**Chlorocebus sabaeus A0A0D9S7E4 – UCR_hinge domain-containing protein**

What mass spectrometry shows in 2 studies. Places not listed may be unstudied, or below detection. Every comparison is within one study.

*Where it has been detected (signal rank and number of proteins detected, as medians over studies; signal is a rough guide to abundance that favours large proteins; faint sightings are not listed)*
COS-7 cells	rank 1600 of 7900 (1 study)
Vero E6 cells (Chlorocebus sabaeus with Severe acute respiratory syndrome coronavirus 2)	rank 2700 of 6100 (1 study)
Vero E6 cells	rank 2900 of 6100 (1 study)